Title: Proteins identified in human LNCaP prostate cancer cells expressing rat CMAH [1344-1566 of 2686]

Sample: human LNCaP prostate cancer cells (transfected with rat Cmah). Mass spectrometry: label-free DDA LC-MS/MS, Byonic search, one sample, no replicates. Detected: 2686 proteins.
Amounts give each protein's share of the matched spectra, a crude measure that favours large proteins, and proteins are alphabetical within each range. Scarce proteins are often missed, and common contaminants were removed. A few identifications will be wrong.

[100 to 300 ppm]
ABHD16A (Phosphatidylserine lipase ABHD16A) [O95870]
ACAT2 (Acetyl-CoA acetyltransferase, cytosolic) [Q9BWD1]
ACOT13 (Acyl-coenzyme A thioesterase 13) [Q9NPJ3]
ACTN1 (Alpha-actinin-1) [P12814]
ACTR2 (Actin-related protein 2) [P61160]
AIMP1 (Aminoacyl tRNA synthase complex-interacting multifunctional protein 1) [Q12904]
AKR7A2 (Aflatoxin B1 aldehyde reductase member 2) [O43488]
ANKRD17 (Ankyrin repeat domain-containing protein 17) [O75179]
ANP32B (Acidic leucine-rich nuclear phosphoprotein 32 family member B) [Q92688]
APCS (Serum amyloid P-component) [P02743]
APP (Amyloid-beta precursor protein) [P05067]
ARHGDIA (Rho GDP-dissociation inhibitor 1) [P52565]
ATP6AP1 (V-type proton ATPase subunit S1) [Q15904]
ATP6V1H (V-type proton ATPase subunit H) [Q9UI12]
BCKDHB (2-oxoisovalerate dehydrogenase subunit beta, mitochondrial) [P21953]
BCS1L (Mitochondrial chaperone BCS1) [Q9Y276]
BPNT2 (Golgi-resident adenosine 3',5'-bisphosphate 3'-phosphatase) [Q9NX62]
CAB39L (Calcium-binding protein 39-like) [Q9H9S4]
CBX3 (Chromobox protein homolog 3) [Q13185]
CD81 (CD81 antigen) [P60033]
CDC42 (Cell division control protein 42 homolog) [P60953]
CELF1 (CUGBP Elav-like family member 1) [Q92879]
CLUH (Clustered mitochondria protein homolog) [O75153]
CLYBL (Citramalyl-CoA lyase, mitochondrial) [Q8N0X4]
COPS3 (COP9 signalosome complex subunit 3) [Q9UNS2]
COPS6 (COP9 signalosome complex subunit 6) [Q7L5N1]
COPS7A (COP9 signalosome complex subunit 7a) [Q9UBW8]
CPSF3 (Cleavage and polyadenylation specificity factor subunit 3) [Q9UKF6]
CPSF6 (Cleavage and polyadenylation specificity factor subunit 6) [Q16630]
CREG1 (Protein CREG1) [O75629]
CSTB (Cystatin-B) [P04080]
CSTF1 (Cleavage stimulation factor subunit 1) [Q05048]
CTCF (Transcriptional repressor CTCF) [P49711]
CUL3 (Cullin-3) [Q13618]
CYB5A (Cytochrome b5) [P00167]
DDX52 (Probable ATP-dependent RNA helicase DDX52) [Q9Y2R4]
DDX6 (Probable ATP-dependent RNA helicase DDX6) [P26196]
DEGS1 (Sphingolipid delta(4)-desaturase DES1) [O15121]
DHCR7 (7-dehydrocholesterol reductase) [Q9UBM7]
DHRS4 (Dehydrogenase/reductase SDR family member 4) [Q9BTZ2]
DHX30 (ATP-dependent RNA helicase DHX30) [Q7L2E3]
DNAJB11 (DnaJ homolog subfamily B member 11) [Q9UBS4]
DNAJC11 (DnaJ homolog subfamily C member 11) [Q9NVH1]
DSTN (Destrin) [P60981]
DTYMK (Thymidylate kinase) [P23919]
EBNA1BP2 (Probable rRNA-processing protein EBP2) [Q99848]
ECSIT (Evolutionarily conserved signaling intermediate in Toll pathway, mitochondrial) [Q9BQ95]
EEF1E1 (Eukaryotic translation elongation factor 1 epsilon-1) [O43324]
EIF3D (Eukaryotic translation initiation factor 3 subunit D) [O15371]
ELOB (Elongin-B) [Q15370]
EMC7 (Endoplasmic reticulum membrane protein complex subunit 7) [Q9NPA0]
EPCAM (Epithelial cell adhesion molecule) [P16422]
ERAP1 (Endoplasmic reticulum aminopeptidase 1) [Q9NZ08]
EWSR1 (RNA-binding protein EWS) [Q01844]
EXOG (Nuclease EXOG, mitochondrial) [Q9Y2C4]
F11R (Junctional adhesion molecule A) [Q9Y624]
FAM162A (Protein FAM162A) [Q96A26]
FKBP2 (Peptidyl-prolyl cis-trans isomerase FKBP2) [P26885]
FOXA1 (Hepatocyte nuclear factor 3-alpha) [P55317]
FUCA1 (Tissue alpha-L-fucosidase) [P04066]
GADD45GIP1 (Large ribosomal subunit protein mL64) [Q8TAE8]
GCAT (2-amino-3-ketobutyrate coenzyme A ligase, mitochondrial) [O75600]
GMPPB (Mannose-1-phosphate guanylyltransferase catalytic subunit beta) [Q9Y5P6]
GNB1 (Guanine nucleotide-binding protein G(I)/G(S)/G(T) subunit beta-1) [P62873]
GPX4 (Phospholipid hydroperoxide glutathione peroxidase GPX4) [P36969]
GSPT1 (Eukaryotic peptide chain release factor GTP-binding subunit ERF3A) [P15170]
H1-0 (Histone H1.0) [P07305]
H2BC21 (Histone H2B type 2-E) [Q16778]
HID1 (Protein HID1) [Q8IV36]
HMGB1 (High mobility group protein B1) [P09429]
HMOX2 (Heme oxygenase 2) [P30519]
HOGA1 (4-hydroxy-2-oxoglutarate aldolase, mitochondrial) [Q86XE5]
HP1BP3 (Heterochromatin protein 1-binding protein 3) [Q5SSJ5]
HSD17B8 ((3R)-3-hydroxyacyl-CoA dehydrogenase) [Q92506]
IBA57 (Iron-sulfur cluster assembly factor IBA57, mitochondrial) [Q5T440]
IDE (Insulin-degrading enzyme) [P14735]
IPO9 (Importin-9) [Q96P70]
KGD4 (Alpha-ketoglutarate dehydrogenase component 4) [P82909]
KPNA4 (Importin subunit alpha-3) [O00629]
KPNA6 (Importin subunit alpha-7) [O60684]
LAMC1 (Laminin subunit gamma-1) [P11047]
LAMTOR2 (Ragulator complex protein LAMTOR2) [Q9Y2Q5]
LARP4 (La-related protein 4) [Q71RC2]
LRRC47 (Leucine-rich repeat-containing protein 47) [Q8N1G4]
LYRM7 (Complex III assembly factor LYRM7) [Q5U5X0]
MAPRE1 (Microtubule-associated protein RP/EB family member 1) [Q15691]
MBOAT7 (Membrane-bound acylglycerophosphatidylinositol O-acyltransferase MBOAT7) [Q96N66]
MCM2 (DNA replication licensing factor MCM2) [P49736]
MCM5 (DNA replication licensing factor MCM5) [P33992]
MCM6 (DNA replication licensing factor MCM6) [Q14566]
MIF (Macrophage migration inhibitory factor) [P14174]
MRM3 (rRNA methyltransferase 3, mitochondrial) [Q9HC36]
MRPL21 (Large ribosomal subunit protein bL21m) [Q7Z2W9]
MRPL28 (Large ribosomal subunit protein bL28m) [Q13084]
MRPL49 (Large ribosomal subunit protein mL49) [Q13405]
MRPL51 (Large ribosomal subunit protein mL51) [Q4U2R6]
MRPL55 (Large ribosomal subunit protein mL55) [Q7Z7F7]
MRPS11 (Small ribosomal subunit protein uS11m) [P82912]
MRPS6 (Small ribosomal subunit protein bS6m) [P82932]
MSN (Moesin) [P26038]
MT-ND5 (NADH-ubiquinone oxidoreductase chain 5) [P03915]
MTX1 (Metaxin-1) [Q13505]
NAE1 (NEDD8-activating enzyme E1 regulatory subunit) [Q13564]
NDRG1 (Protein NDRG1) [Q92597]
NDUFA6 (NADH dehydrogenase [ubiquinone] 1 alpha subcomplex subunit 6) [P56556]
NDUFB6 (NADH dehydrogenase [ubiquinone] 1 beta subcomplex subunit 6) [O95139]
NELFB (Negative elongation factor B) [Q8WX92]
NOA1 (Nitric oxide-associated protein 1) [Q8NC60]
NQO1 (NAD(P)H dehydrogenase [quinone] 1) [P15559]
NSFL1C (NSFL1 cofactor p47) [Q9UNZ2]
NSUN4 (5-cytosine rRNA methyltransferase NSUN4) [Q96CB9]
NUBPL (Iron-sulfur cluster transfer protein NUBPL) [Q8TB37]
NUP37 (Nucleoporin Nup37) [Q8NFH4]
NUP43 (Nucleoporin Nup43) [Q8NFH3]
NUP62 (Nuclear pore glycoprotein p62) [P37198]
OCIAD2 (OCIA domain-containing protein 2) [Q56VL3]
OSBPL8 (Oxysterol-binding protein-related protein 8) [Q9BZF1]
OVCA2 (Esterase OVCA2) [Q8WZ82]
OXA1L (Mitochondrial inner membrane protein OXA1L) [Q15070]
OXSM (3-oxoacyl-[acyl-carrier-protein] synthase, mitochondrial) [Q9NWU1]
P0DOX5 (Immunoglobulin gamma-1 heavy chain)
PACSIN2 (Protein kinase C and casein kinase substrate in neurons protein 2) [Q9UNF0]
PAK4 (Serine/threonine-protein kinase PAK 4) [O96013]
PDXK (Pyridoxal kinase) [O00764]
PFKL (ATP-dependent 6-phosphofructokinase, liver type) [P17858]
PIGT (GPI-anchor transamidase component PIGT) [Q969N2]
PMVK (Phosphomevalonate kinase) [Q15126]
PNPO (Pyridoxine-5'-phosphate oxidase) [Q9NVS9]
POGZ (Pogo transposable element with ZNF domain) [Q7Z3K3]
POLR1C (DNA-directed RNA polymerases I and III subunit RPAC1) [O15160]
POLR1G (DNA-directed RNA polymerase I subunit RPA34) [O15446]
PRCP (Lysosomal Pro-X carboxypeptidase) [P42785]
PREP (Prolyl endopeptidase) [P48147]
PRMT5 (Protein arginine N-methyltransferase 5) [O14744]
PRORP (Mitochondrial ribonuclease P catalytic subunit) [O15091]
PRPF40A (Pre-mRNA-processing factor 40 homolog A) [O75400]
PRRC2C (Protein PRRC2C) [Q9Y520]
PSMA6 (Proteasome subunit alpha type-6) [P60900]
PSMA7 (Proteasome subunit alpha type-7) [O14818]
PSMB5 (Proteasome subunit beta type-5) [P28074]
PSMD11 (26S proteasome non-ATPase regulatory subunit 11) [O00231]
PTGR2 (Prostaglandin reductase 2) [Q8N8N7]
PTRH2 (Peptidyl-tRNA hydrolase 2, mitochondrial) [Q9Y3E5]
PWP2 (Periodic tryptophan protein 2 homolog) [Q15269]
QSOX2 (Sulfhydryl oxidase 2) [Q6ZRP7]
RAB3D (Ras-related protein Rab-3D) [O95716]
RAE1 (mRNA export factor RAE1) [P78406]
RAP1B (Ras-related protein Rap-1b) [P61224]
RBM3 (RNA-binding protein 3) [P98179]
RBM34 (RNA-binding protein 34) [P42696]
RDH13 (Retinol dehydrogenase 13) [Q8NBN7]
RER1 (Protein RER1) [O15258]
REXO2 (Oligoribonuclease, mitochondrial) [Q9Y3B8]
RIDA (2-iminobutanoate/2-iminopropanoate deaminase) [P52758]
RNPS1 (RNA-binding protein with serine-rich domain 1) [Q15287]
RPL26L1 (Ribosomal protein uL24-like) [Q9UNX3]
RPL27A (Large ribosomal subunit protein uL15) [P46776]
RPL28 (Large ribosomal subunit protein eL28) [P46779]
RPL35A (Large ribosomal subunit protein eL33) [P18077]
RPL36 (Large ribosomal subunit protein eL36) [Q9Y3U8]
RPL37A (Large ribosomal subunit protein eL43) [P61513]
RPL38 (Large ribosomal subunit protein eL38) [P63173]
RPS25 (Small ribosomal subunit protein eS25) [P62851]
RPS6 (Small ribosomal subunit protein eS6) [P62753]
RRP1 (Ribosomal RNA processing protein 1 homolog A) [P56182]
SAR1A (Small COPII coat GTPase SAR1A) [Q9NR31]
SARG (Specifically androgen-regulated gene protein) [Q9BW04]
SART3 (Spliceosome associated factor 3, U4/U6 recycling protein) [Q15020]
SCAMP1 (Secretory carrier-associated membrane protein 1) [O15126]
SCO2 (Protein SCO2 homolog, mitochondrial) [O43819]
SEH1L (Nucleoporin SEH1) [Q96EE3]
SEPTIN2 (Septin-2) [Q15019]
SEPTIN7 (Septin-7) [Q16181]
SF3B4 (Splicing factor 3B subunit 4) [Q15427]
SFXN2 (Sideroflexin-2) [Q96NB2]
SKP1 (S-phase kinase-associated protein 1) [P63208]
SLC12A7 (Solute carrier family 12 member 7) [Q9Y666]
SLC25A17 (Peroxisomal membrane protein PMP34) [O43808]
SLC25A20 (Mitochondrial carnitine/acylcarnitine carrier protein) [O43772]
SLC30A9 (Proton-coupled zinc antiporter SLC30A9, mitochondrial) [Q6PML9]
SLTM (SAFB-like transcription modulator) [Q9NWH9]
SMPD4 (Sphingomyelin phosphodiesterase 4) [Q9NXE4]
SNRPA (U1 small nuclear ribonucleoprotein A) [P09012]
SPATA20 (Spermatogenesis-associated protein 20) [Q8TB22]
SPCS2 (Signal peptidase complex subunit 2) [Q15005]
SPR (Sepiapterin reductase) [P35270]
SRP14 (Signal recognition particle 14 kDa protein) [P37108]
SRRM1 (Serine/arginine repetitive matrix protein 1) [Q8IYB3]
SRSF10 (Serine/arginine-rich splicing factor 10) [O75494]
SRSF2 (Serine/arginine-rich splicing factor 2) [Q01130]
STAT3 (Signal transducer and activator of transcription 3) [P40763]
STRAP (Serine-threonine kinase receptor-associated protein) [Q9Y3F4]
STT3B (Dolichyl-diphosphooligosaccharide--protein glycosyltransferase subunit STT3B) [Q8TCJ2]
STX7 (Syntaxin-7) [O15400]
SUPT5H (Transcription elongation factor SPT5) [O00267]
SUPV3L1 (ATP-dependent RNA helicase SUPV3L1, mitochondrial) [Q8IYB8]
SYNJ2BP (Synaptojanin-2-binding protein) [P57105]
TACO1 (Translational activator of cytochrome c oxidase 1) [Q9BSH4]
TFB1M (Dimethyladenosine transferase 1, mitochondrial) [Q8WVM0]
THOC5 (THO complex subunit 5) [Q13769]
TMEM14C (Transmembrane protein 14C) [Q9P0S9]
TMEM205 (Transmembrane protein 205) [Q6UW68]
TMEM87A (Transmembrane protein 87A) [Q8NBN3]
TOMM20 (Mitochondrial import receptor subunit TOM20 homolog) [Q15388]
TRA2A (Transformer-2 protein homolog alpha) [Q13595]
TRIM25 (E3 ubiquitin/ISG15 ligase TRIM25) [Q14258]
TSN (Translin) [Q15631]
TXN (Thioredoxin) [P10599]
TXNL1 (Thioredoxin-like protein 1) [O43396]
UBA2 (SUMO-activating enzyme subunit 2) [Q9UBT2]
UBE2I (SUMO-conjugating enzyme UBC9) [P63279]
UBE2L3 (Ubiquitin-conjugating enzyme E2 L3) [P68036]
UBE2M (NEDD8-conjugating enzyme Ubc12) [P61081]
UFSP2 (Ufm1-specific protease 2) [Q9NUQ7]
UQCRQ (Cytochrome b-c1 complex subunit 8) [O14949]
UTP20 (Small subunit processome component 20 homolog) [O75691]
UTP4 (U3 small nucleolar RNA-associated protein 4 homolog) [Q969X6]
VPS45 (Vacuolar protein sorting-associated protein 45) [Q9NRW7]
WDR18 (WD repeat-containing protein 18) [Q9BV38]
WFS1 (Wolframin) [O76024]
XPO5 (Exportin-5) [Q9HAV4]
XRN2 (5'-3' exoribonuclease 2) [Q9H0D6]
ZMPSTE24 (CAAX prenyl protease 1 homolog) [O75844]